## Proteins of the aleurone layer in developing wheat grain at 15 days after anthesis [1-269 of 808]

The aleurone is the outermost layer of the wheat endosperm and, unlike the starchy interior, stays alive as the grain matures. It was cut by laser microdissection from cryosections of the central region of grains of the bread wheat cultivar Yangmai 16, grown under controlled conditions and harvested 15 days after flowering, which is early grain filling.

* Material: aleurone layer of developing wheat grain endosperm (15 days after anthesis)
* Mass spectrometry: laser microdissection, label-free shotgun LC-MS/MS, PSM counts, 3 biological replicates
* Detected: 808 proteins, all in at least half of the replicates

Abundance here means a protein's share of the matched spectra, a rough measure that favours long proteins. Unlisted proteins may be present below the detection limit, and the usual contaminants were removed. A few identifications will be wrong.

* A0A1D5RX09 (Pyruvate, phosphate dikinase) | 1.9%
* A0A1D5XXC9 (Beta-amylase) | 1.7%
* A0A1D5YFA7 (Beta-amylase) | 1.7%
* A0A1D5XGF4 (Beta-amylase) | 1.5%
* Q0Q5D9 (Globulin 1) | 1.4%
* A0A1D5S923 (Uncharacterized protein) | 1.3%
* A0A1D6BV13 (Glucose-1-phosphate adenylyltransferase) | 1.3%
* A0A1D5RZH5 (Uncharacterized protein) | 1.1%
* A0A1D5VZ33 (ATP synthase subunit beta) | 1%
* A0A1D5Y5E1 (Uncharacterized protein) | 0.95%
* A0A1D6ADY9 (Endoglucanase) | 0.88%
* A0A1D6BEU5 (Endoglucanase) | 0.85%
* A0A1D6S8R7 (Uncharacterized protein) | 0.75%
* A0A1D6SBY3 (Uncharacterized protein) | 0.67%
* A0A1D6AW44 (Uncharacterized protein) | 0.63%
* W5B5R3 (Sucrose synthase) | 0.55%
* A0A1D5S0Z8 (Uncharacterized protein) | 0.54%
* A0A1D5ST38 (Malate dehydrogenase) | 0.51%
* A0A1D5U769 (Sucrose synthase) | 0.51%
* A0A1D5T267 (Uncharacterized protein) | 0.51%
* A0A1D6BCS7 (Tubulin beta chain) | 0.5%
* atp1 (ATP synthase subunit alpha) | 0.48%
* A0A1D5SCN8 (Uncharacterized protein) | 0.46%
* A0A1D5YCD4 (Glucose-1-phosphate adenylyltransferase) | 0.44%
* A0A1D5Y5R8 (Uncharacterized protein) | 0.44%
* A0A1D5YKH6 (Uncharacterized protein) | 0.44%
* A0A1D6B7P8 (Aconitate hydratase) | 0.42%
* A0A1D5YES7 (Uncharacterized protein) | 0.41%
* A0A1D6D528 (Peroxidase) | 0.41%
* A0A1D5Z2E0 (Uncharacterized protein) | 0.41%
* A0A1D5TQ62 (Beta-amylase) | 0.4%
* A0A1D5X443 (Uncharacterized protein) | 0.39%
* wSSII-D (Starch synthase, chloroplastic/amyloplastic) | 0.39%
* A0A1D5Y3Q3 (Uncharacterized protein) | 0.38%
* A0A1D6DBP9 (Beta-amylase) | 0.38%
* wSs2a-3 (Starch synthase, chloroplastic/amyloplastic) | 0.38%
* A0A1D6BSJ9 (Starch synthase, chloroplastic/amyloplastic) | 0.37%
* A0A1D5TUK4 (40S ribosomal protein S8) | 0.37%
* A0A1D5SHX1 (Tubulin beta chain) | 0.36%
* A0A1D5UWR7 (Sucrose synthase) | 0.36%
* A0A1D5Z8I6 (Histone H4) | 0.36%
* W5CDN8 (Tubulin beta chain) | 0.35%
* W5H8Z0 (Uncharacterized protein) | 0.35%
* A0A1D5X190 (Sucrose synthase) | 0.35%
* A0A1D6AQV8 (Aconitate hydratase) | 0.34%
* A0A1D6DJD7 (Uncharacterized protein) | 0.34%
* A0A1D5YGI6 (Tubulin beta chain) | 0.34%
* A0A1D5ZB54 (Uncharacterized protein) | 0.33%
* A0A1D6CIT0 (Aldose 1-epimerase) | 0.33%
* A0A1D5Z6B4 (Uncharacterized protein) | 0.32%
* A0A1D5YJU2 (Uncharacterized protein) | 0.32%
* W5GJX6 (Uncharacterized protein) | 0.3%
* A0A1D5ZA24 (Clathrin heavy chain) | 0.3%
* A0A1D5X106 (Clathrin heavy chain) | 0.3%
* A0A1D5SVW4 (Uncharacterized protein) | 0.3%
* A0A1D6AX04 (Uncharacterized protein) | 0.29%
* GbssI (Starch synthase, chloroplastic/amyloplastic) | 0.29%
* A0A1D6BU17 (Starch synthase, chloroplastic/amyloplastic) | 0.29%
* A0A1D6A2L5 (Uncharacterized protein) | 0.28%
* LOC123102523 (Uncharacterized protein) | 0.28%
* A0A1D5YNB1 (Uncharacterized protein) | 0.28%
* A0A1D5SJ26 (Uncharacterized protein) | 0.27%
* A0A1D5Z2T7 (Uncharacterized protein) | 0.25%
* A0A1D5RYQ8 (Uncharacterized protein) | 0.25%
* A0A1D5S2A6 (Uncharacterized protein) | 0.25%
* A0A1D5Z7X4 (Uncharacterized protein) | 0.24%
* A0A1D5XXA6 (40S ribosomal protein S3a) | 0.23%
* A0A1D5XZU1 (Uncharacterized protein) | 0.23%
* A0A1D6C4E9 (Uncharacterized protein) | 0.23%
* A0A1D5U1Y0 (Uncharacterized protein) | 0.23%
* A0A1D5UHV2 (Uncharacterized protein) | 0.23%
* A0A1D5V9L9 (Uncharacterized protein) | 0.23%
* A0A1D6SC42 (Uncharacterized protein) | 0.22%
* P17314 (Alpha-amylase/trypsin inhibitor CM3) | 0.22%
* A0A1D6S5J5 (Uncharacterized protein) | 0.22%
* A0A1D5ZX81 (Uncharacterized protein) | 0.22%
* A0A1D5U5L3 (Uncharacterized protein) | 0.22%
* A0A1D5XLU8 (Uncharacterized protein) | 0.22%
* Q9ST57 (Serpin-Z2A) | 0.21%
* A0A1D5YZJ3 (Alpha-1,4 glucan phosphorylase) | 0.21%
* A0A1D6CF61 (Polyadenylate-binding protein) | 0.21%
* A0A1D6BAM8 (Uncharacterized protein) | 0.21%
* A0A1D5ZSR8 (Uncharacterized protein) | 0.21%
* A0A1D5TEB7 (Uncharacterized protein) | 0.21%
* A0A1D5UII0 (Uncharacterized protein) | 0.21%
* A0A1D5XQ16 (Uncharacterized protein) | 0.21%
* LOC542817 (Uncharacterized protein) | 0.21%
* A0A1D6CFI9 (Uncharacterized protein) | 0.2%
* A0A1D6RWC6 (Uncharacterized protein) | 0.2%
* A0A1D6RV38 (Uncharacterized protein) | 0.2%
* A0A1D6RLR1 (Uncharacterized protein) | 0.2%
* A0A1D5YDP6 (Uncharacterized protein) | 0.19%
* A0A1D6SBP4 (Catalase) | 0.19%
* A0A1D5U0Y3 (Uncharacterized protein) | 0.19%
* A0A1D5VE64 (Uncharacterized protein) | 0.19%
* A0A1D6CDM8 (Uncharacterized protein) | 0.19%
* Q9ST58 (Serpin-Z1C) | 0.19%
* A0A1D5ZBL7 (Uncharacterized protein) | 0.19%
* A0A1D5ZUW4 (Uncharacterized protein) | 0.19%
* W5DBH3 (Aspartate aminotransferase) | 0.19%
* W5HJY2 (Annexin) | 0.18%
* A0A1D5V1B3 (Uncharacterized protein) | 0.18%
* A0A1D6ANG2 (Uncharacterized protein) | 0.18%
* A0A1D6RRQ2 (Uncharacterized protein) | 0.18%
* A0A1D6RLC0 (Uncharacterized protein) | 0.18%
* A0A1D6DLJ3 (Uncharacterized protein) | 0.18%
* A0A1D6RHP8 (Uncharacterized protein) | 0.18%
* A0A1D6AYF2 (Uncharacterized protein) | 0.18%
* A0A1D6AHC7 (Uncharacterized protein) | 0.18%
* A0A1D6BRN0 (Glyceraldehyde-3-phosphate dehydrogenase) | 0.18%
* A0A1D6SDX1 (Uncharacterized protein) | 0.17%
* A0A1D5V0B6 (Uncharacterized protein) | 0.17%
* A0A1D5UG31 (Uncharacterized protein) | 0.17%
* A0A1D5Z1R6 (Uncharacterized protein) | 0.17%
* A0A1D6AZY8 (Uncharacterized protein) | 0.17%
* A0A1D6ATH8 (Glyceraldehyde-3-phosphate dehydrogenase) | 0.16%
* W5G3P9 (Uncharacterized protein) | 0.16%
* A0A1D6AG05 (Uncharacterized protein) | 0.16%
* A0A1D6BM40 (Uncharacterized protein) | 0.16%
* A0A1D6BSA1 (Uncharacterized protein) | 0.16%
* A0A1D6BBG6 (Uncharacterized protein) | 0.16%
* A0A1D5SQY9 (Tubulin alpha chain) | 0.16%
* A0A1D5W202 (Uncharacterized protein) | 0.16%
* A0A1D5WZ64 (Uncharacterized protein) | 0.16%
* A0A1D6BBP7 (Aminopeptidase) | 0.16%
* A0A1D6AAJ1 (Uncharacterized protein) | 0.16%
* A0A1D5TFM2 (Uncharacterized protein) | 0.16%
* A0A1D5VWI3 (Uncharacterized protein) | 0.15%
* W5HZW2 (Dolichyl-diphosphooligosaccharide--protein glycosyltransferase 48 kDa subunit) | 0.15%
* A0A1D5ZC98 (Uncharacterized protein) | 0.15%
* A0A1D5YJS8 (Uncharacterized protein) | 0.15%
* A0A1D5YI64 (Uncharacterized protein) | 0.15%
* A0A1D6RYE2 (Uncharacterized protein) | 0.15%
* TRAES_3BF023000050CFD_c1 (Aspartate aminotransferase) | 0.15%
* A0A1D6CVU9 (Annexin) | 0.15%
* A0A1D5Z516 (Uncharacterized protein) | 0.15%
* W5GXB0 (Uncharacterized protein) | 0.15%
* A0A1D6RW51 (Uncharacterized protein) | 0.15%
* A0A1D6D5C0 (Uncharacterized protein) | 0.15%
* A0A1D6RLW2 (Uncharacterized protein) | 0.15%
* A0A1D5YE08 (Alpha-1,4 glucan phosphorylase) | 0.15%
* A0A1D6SEM6 (Uncharacterized protein) | 0.15%
* A0A1D6DLV1 (Uncharacterized protein) | 0.15%
* A0A1D5V0G3 (Uncharacterized protein) | 0.15%
* W5ANJ9 (Uncharacterized protein) | 0.15%
* A0A1D5RV99 (Uncharacterized protein) | 0.15%
* A0A1D6BX26 (Uncharacterized protein) | 0.15%
* A0A1D6RW63 (Coatomer subunit gamma) | 0.15%
* A0A1D5WAT5 (Uncharacterized protein) | 0.15%
* A0A1D6CXE3 (Uncharacterized protein) | 0.14%
* A0A1D6S4M4 (Uncharacterized protein) | 0.14%
* A0A1D5VD11 (Fructose-bisphosphate aldolase) | 0.14%
* A0A1D5UER2 (RuvB-like helicase) | 0.14%
* A0A1D5XW66 (Uncharacterized protein) | 0.14%
* A0A1D6BYA9 (Uncharacterized protein) | 0.14%
* atpB (ATP synthase subunit beta, chloroplastic) | 0.14%
* A0A1D5UBB0 (Uncharacterized protein) | 0.14%
* A0A1D5RQU8 (DNA helicase) | 0.14%
* A0A1D5T660 (Uncharacterized protein) | 0.14%
* A0A1D6BVV8 (Polyadenylate-binding protein) | 0.14%
* A0A1D6B1D1 (Uncharacterized protein) | 0.14%
* A0A1D5ST70 (Uncharacterized protein) | 0.14%
* A0A1D6CKM2 (Uncharacterized protein) | 0.14%
* LOC123189158 (30S ribosomal protein S11, chloroplastic) | 0.14%
* A0A1D5Y3B8 (Uncharacterized protein) | 0.14%
* A0A1D5W7J4 (Uncharacterized protein) | 0.14%
* A0A1D6DBJ8 (Uncharacterized protein) | 0.14%
* LOC123181307 (Actin) | 0.13%
* A0A1D6DCS1 (Uncharacterized protein) | 0.13%
* A0A1D5TXE4 (Uncharacterized protein) | 0.13%
* A0A1D5XQA7 (Uncharacterized protein) | 0.13%
* W5E6S4 (Uncharacterized protein) | 0.13%
* A0A1D5UQT5 (Uncharacterized protein) | 0.13%
* LOC123189447 (14-3-3 domain-containing protein) | 0.13%
* A0A1D6AR47 (Uncharacterized protein) | 0.13%
* A0A1D6RK75 (Uncharacterized protein) | 0.13%
* A0A1D5XGN9 (Uncharacterized protein) | 0.13%
* A0A1D6CVN2 (Polyadenylate-binding protein) | 0.13%
* A0A1D5RUP2 (Nucleoside diphosphate kinase) | 0.13%
* A0A1D5VVN9 (Uncharacterized protein) | 0.13%
* A0A1D6D1G4 (Uncharacterized protein) | 0.13%
* A0A1D5Y3I8 (Uncharacterized protein) | 0.13%
* A0A1D6A2S6 (Malate dehydrogenase) | 0.13%
* A0A1D5XWT8 (Uncharacterized protein) | 0.13%
* A0A1D5YNT2 (Uncharacterized protein) | 0.13%
* W5GUD5 (Uncharacterized protein) | 0.13%
* W5FH41 (Eukaryotic translation initiation factor 3 subunit C) | 0.13%
* A0A1D6AAA6 (Uncharacterized protein) | 0.13%
* A0A1D5VJZ9 (Uncharacterized protein) | 0.12%
* A0A1D6RRI2 (Uncharacterized protein) | 0.12%
* A0A1D5ZGS2 (Uncharacterized protein) | 0.12%
* A0A1D6AW49 (Uncharacterized protein) | 0.12%
* A0A1D5V5W5 (Uncharacterized protein) | 0.12%
* A0A1D5RQE5 (Uncharacterized protein) | 0.12%
* A0A1D5TSK6 (Uncharacterized protein) | 0.12%
* LOC123096950 (Uncharacterized protein) | 0.12%
* A0A1D5YN62 (Uncharacterized protein) | 0.12%
* A0A1D6BUT5 (Uncharacterized protein) | 0.12%
* A0A1D5V067 (Uncharacterized protein) | 0.12%
* A0A1D5RUK0 (Coatomer subunit gamma) | 0.12%
* A0A1D5SHM0 (Uncharacterized protein) | 0.12%
* A0A1D5Z8U2 (Uncharacterized protein) | 0.12%
* LOC100873128 (Large ribosomal subunit protein uL18 C-terminal eukaryotes domain-containing protein) | 0.12%
* A0A1D6D8Y8 (Uncharacterized protein) | 0.12%
* A0A1D5ZGS1 (Malate dehydrogenase) | 0.12%
* A0A1D6S669 (Uncharacterized protein) | 0.12%
* A0A1D5RV75 (Uncharacterized protein) | 0.12%
* A0A1D5WJF1 (Uncharacterized protein) | 0.12%
* A0A1D6CGC2 (Uncharacterized protein) | 0.12%
* A0A1D6RVU9 (Uncharacterized protein) | 0.12%
* LOC123051342 (2-oxoglutarate dehydrogenase, mitochondrial) | 0.12%
* W4ZLK0 (Uncharacterized protein) | 0.12%
* A0A1D5V8Z6 (Uncharacterized protein) | 0.11%
* A0A1D5WX26 (Uncharacterized protein) | 0.11%
* A0A1D5X2X8 (Uncharacterized protein) | 0.11%
* Glo-3A (Globulin-3A) | 0.11%
* A0A1D6BVB5 (6-phosphogluconate dehydrogenase, decarboxylating) | 0.11%
* A0A1D6RKM3 (Uncharacterized protein) | 0.11%
* A0A1D6C1F0 (Uncharacterized protein) | 0.11%
* W5FBQ2 (Uncharacterized protein) | 0.11%
* A0A1D5ZPQ0 (Mitochondrial Rho GTPase) | 0.11%
* A0A1D6BER9 (Uncharacterized protein) | 0.11%
* A0A1D5VKD4 (Uncharacterized protein) | 0.11%
* A0A1D5WBY1 (Uncharacterized protein) | 0.11%
* A0A1D6D5L5 (Aldose 1-epimerase) | 0.11%
* A0A1D6B318 (Annexin) | 0.11%
* A0A1D6BPN9 (T-complex protein 1 subunit delta) | 0.11%
* A0A1D5XSG3 (Aminopeptidase) | 0.11%
* A0A1D5XSR5 (Uncharacterized protein) | 0.11%
* A0A1D5Z3J4 (Uncharacterized protein) | 0.11%
* A0A1D5T7L9 (Uncharacterized protein) | 0.11%
* A0A1D6BHS4 (Uncharacterized protein) | 0.11%
* A0A1D6S217 (Uncharacterized protein) | 0.11%
* A0A1D6D6X1 (Uncharacterized protein) | 0.11%
* A0A1D6ASU8 (Transmembrane 9 superfamily member) | 0.11%
* A0A1D5WPC4 (Uncharacterized protein) | 0.11%
* A0A1D5ZRZ2 (Pyruvate kinase) | 0.11%
* A0A1D6BAG6 (Uncharacterized protein) | 0.11%
* TRAES_3BF155200010CFD_c1 (Obg-like ATPase 1) | 0.11%
* A0A1D5VEP3 (Uncharacterized protein) | 0.11%
* atpA (ATP synthase subunit alpha, chloroplastic) | 0.11%
* A0A1D5SR31 (Phosphotransferase) | 0.11%
* A0A1D5RVB3 (Phosphotransferase) | 0.11%
* PURA (Adenylosuccinate synthetase, chloroplastic) | 0.11%
* A0A1D6SBX1 (Uncharacterized protein) | 0.11%
* W5B3S8 (Uncharacterized protein) | 0.11%
* W5ASI9 (Uncharacterized protein) | 0.11%
* W5B855 (Uncharacterized protein) | 0.11%
* A0A1D6BLY6 (Uncharacterized protein) | 0.11%
* A0A1D5WIS5 (Fructose-bisphosphate aldolase) | 0.11%
* A0A1D6RVM7 (Uncharacterized protein) | 0.11%
* A0A1D5YIR0 (Uncharacterized protein) | 0.11%
* A0A1D6S4C5 (DNA helicase) | 0.11%
* W5ARG6 (Glutamate dehydrogenase) | 0.11%
* A0A1D6D1Q0 (Uncharacterized protein) | 0.1%
* A0A1D5SQ24 (Uncharacterized protein) | 0.1%
* W5FYH5 (Uncharacterized protein) | 0.1%
* A0A1D5RZB4 (Uncharacterized protein) | 0.1%
* A0A1D5V5P1 (Uncharacterized protein) | 0.1%
* A0A1D5ZXR9 (Uridine kinase) | 0.1%
* A0A1D5ZZ08 (Uncharacterized protein) | 0.1%
* A0A1D6ABB9 (Uncharacterized protein) | 0.1%
* A0A1D5WQ92 (Uncharacterized protein) | 0.1%
* A0A1D5TJN2 (Uncharacterized protein) | 0.1%
* TRAES_3BF052000020CFD_c1 (PB1 domain-containing protein) | 0.1%
* A0A1D6CXJ6 (Uncharacterized protein) | 0.1%
* W5I5X1 (Uncharacterized protein) | 0.1%
* A0A1D6S1J5 (Uncharacterized protein) | 0.1%
* A0A1D6RU08 (Uncharacterized protein) | 0.1%

Pyruvate, phosphate dikinase heads the list, followed by beta-amylases, globulin 1 and ADP-glucose pyrophosphorylase (glucose-1-phosphate adenylyltransferase). Starch synthases and sucrose synthases also rank high, so the dissected layer may include some neighbouring starch-filling cells. Many of the most abundant entries are annotated only as uncharacterized wheat proteins.